Lipids in bronchoalveolar lavage fluid from healthy human volunteers (positive-mode LC-MS)

Bronchoalveolar lavage washes the airways and alveoli with sterile saline, and the recovered fluid was spun to remove cells before lipids were profiled. The fluid carries pulmonary surfactant, a phospholipid-rich film made by alveolar type II cells that lowers surface tension in the air spaces. These samples come from healthy volunteers who served as controls in a pilot study of asthma.

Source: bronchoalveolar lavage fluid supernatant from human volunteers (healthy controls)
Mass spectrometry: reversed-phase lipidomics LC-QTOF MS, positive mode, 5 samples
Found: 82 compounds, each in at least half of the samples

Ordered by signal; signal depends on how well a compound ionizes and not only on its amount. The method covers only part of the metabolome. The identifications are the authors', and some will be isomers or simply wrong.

Rank,Metabolite
1,PC 32:0
2,PC 30:0
3,PC 36:4
4,PC 34:2
5,PC 32:1
6,PC 36:3
7,PC 36:2
8,PC 34:0
9,PC 31:0
10,PC 32:3
11,PC 33:0
12,PC 36:1
13,PC 33:1
14,PC 38:4
15,PC 34:3
16,SM 34:1;O2
17,PC 38:5
18,PC 28:0
19,PC O-32:1
20,PC 38:6
21,PC 32:2
22,PC 35:2
23,PC 30:1
24,PC O-32:0
25,PC 36:5
26,TG 52:2
27,PC 35:1
28,TG 52:3
29,PC P-34:0 or PC O-34:1
30,SM 42:1;O2
31,SM 42:2;O2
32,PC 34:4
33,PE 34:2
34,Cholesterol
35,PC P-34:2 or PC O-34:3
36,SM 40:1;O2
37,PC 38:3
38,PC 33:2
39,PC 38:2
40,PC O-34:0
41,PE P-36:4 or PE O-36:5
42,TG 52:4
43,PC P-36:4 or PC O-36:5
44,PC 40:6
45,PC P-36:3 or PC O-36:4
46,PC 40:7
47,PC O-38:5
48,TG 52:1
49,SM 36:1;O2
50,PE 36:1
51,PC 37:4
52,SM 42:3;O2
53,PC 40:5
54,PC O-34:2
55,CE 18:2
56,PE P-38:4 or PE O-38:5
57,SM 38:1;O2
58,PC P-34:1 or PC O-34:2
59,PC 35:3
60,LPC 18:0
61,PC 40:8
62,LPC 16:0
63,PC O-40:8
64,SM 34:2;O2
65,PE O-38:6
66,PC P-38:3 or PC O-38:4
67,CAR 18:1
68,SM 41:1;O2
69,PE O-36:3
70,SM 32:1;O2
71,CAR 16:0
72,SM 34:0
73,SM 33:1;O2
74,PC 16:0_9:0;CHO
75,PC O-40:7
76,PC 40:4
77,PC 35:4
78,CE 18:1
79,CE 20:4
80,LPC 18:1
81,TG 56:7
82,CE 18:3

Phosphatidylcholines lead the list, with PC 32:0, which in surfactant is mostly dipalmitoyl-PC, well ahead of the rest, as expected for a surfactant-rich fluid. Short-chain saturated and monounsaturated species such as PC 30:0 and PC 32:1 rank high, which also matches surfactant composition.